**HexCer with a 24:0 acyl chain**

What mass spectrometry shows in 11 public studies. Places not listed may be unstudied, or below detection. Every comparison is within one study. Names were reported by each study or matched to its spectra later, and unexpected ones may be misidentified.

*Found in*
blood plasma (Homo sapiens) | 3 studies
blood serum (Homo sapiens) | 1 study
umbilical cord blood plasma (Homo sapiens) | 1 study
MCF-7 cells (Homo sapiens) | 1 study
T-47D cells (Homo sapiens) | 1 study
A549 cells (Homo sapiens) | 1 study
epididymal adipose tissue (Mus musculus) | 1 study
cerebral cortex (Mus musculus) | 1 study
liver (Mus musculus) | 1 study
skeletal muscle (Mus musculus) | 1 study
bone marrow-derived macrophages (Mus musculus) | 1 study
entorhinal cortex (Mus musculus) | 1 study
primary visual cortex (Mus musculus) | 1 study

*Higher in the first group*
TLR2 ligand (48 h) vs untreated [bone marrow-derived macrophages from male C57BL/6J mice]: 2.4-fold (n=4)
TLR3 ligand (48 h) vs untreated [bone marrow-derived macrophages from male C57BL/6J mice]: 1.6-fold (n=4)
TLR4 ligand (48 h) vs untreated [bone marrow-derived macrophages from male C57BL/6J mice]: 1.6-fold (n=4)
TLR7 ligand (48 h) vs untreated [bone marrow-derived macrophages from male C57BL/6J mice]: 3.6-fold (n=4); this study has 3 more such comparisons
TLR2 ligand (24 h) vs untreated [bone marrow-derived macrophages differentiated in culture from C57BL/6J mice]: 1.9-fold (n=4)
TLR3 ligand (24 h) vs untreated [bone marrow-derived macrophages differentiated in culture from C57BL/6J mice]: 1.5-fold (n=4)
TLR7 ligand (24 h) vs untreated [bone marrow-derived macrophages differentiated in culture from C57BL/6J mice]: 2.8-fold (n=4)
TLR9 ligand (24 h) vs untreated [bone marrow-derived macrophages differentiated in culture from C57BL/6J mice]: 2.4-fold (n=4); this study has 4 more such comparisons
TLR2 ligand (48 h) vs untreated, wild type [bone marrow-derived macrophages from C57BL/6J mice]: 3.5-fold (n=4)
TLR3 ligand (48 h) vs untreated, wild type [bone marrow-derived macrophages from C57BL/6J mice]: 1.7-fold (n=3)
TLR4 ligand (48 h) vs untreated, wild type [bone marrow-derived macrophages from C57BL/6J mice]: 2.6-fold (n=4)
TLR2 ligand (48 h) vs untreated, TRIF knockout [bone marrow-derived macrophages from C57BL/6J mice]: 2.7-fold (n=4); this study has 2 more such comparisons
TLR2 ligand (48 h) vs untreated [bone marrow-derived macrophages from C57BL/6J mice]: 3.1-fold (n=4)
TLR4 ligand (48 h) vs untreated [bone marrow-derived macrophages from C57BL/6J mice]: 1.9-fold (n=4)
TLR7 ligand (48 h) vs untreated [bone marrow-derived macrophages from C57BL/6J mice]: 3.1-fold (n=4)
TLR9 ligand (48 h) vs untreated [bone marrow-derived macrophages from C57BL/6J mice]: 3-fold (n=4)
TLR4 ligand (48 h) vs untreated, in MyD88 knockout [bone marrow-derived macrophages from C57BL/6J mice]: 2.5-fold (n=4)
interferon-beta vs untreated [bone marrow-derived macrophages from C57BL/6J mice, wild-type]: 2-fold (n=4)
interferon-gamma vs untreated [bone marrow-derived macrophages from C57BL/6J mice, wild-type]: 2-fold (n=4)
TLR3 ligand vs untreated [bone marrow-derived macrophages from C57BL/6J mice, wild-type]: 1.7-fold (n=4)
TLR4 ligand vs untreated [bone marrow-derived macrophages from C57BL/6J mice, wild-type]: 3-fold (n=4); this study has 3 more such comparisons
aged (112 weeks) vs young (8 weeks) [liver of male C57BL/6J mice]: 1.7-fold (n=5)
palbociclib (200 nM, 7 days) vs DMSO [human MCF-7 breast cancer cells]: 1.6-fold (n=4)
giredestrant plus palbociclib (7 days) vs DMSO [human MCF-7 breast cancer cells]: 1.7-fold (n=4)
aged (112 weeks) vs young (8 weeks) [femoral muscle of male C57BL/6J mice]: 2-fold (n=5)
giredestrant plus palbociclib (7 days) vs DMSO [human T-47D breast cancer cells]: 1.8-fold (n=4)

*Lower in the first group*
doxycycline vs no doxycycline, NRF2 Neh4,5 mutant construct [human A549 lung cancer cells with doxycycline-inducible NRF2 shRNA and rescue construct]: 1.5-fold (n=4)
aged (112 weeks) vs young (8 weeks) [cerebral cortex of male C57BL/6J mice]: 1.7-fold (n=5)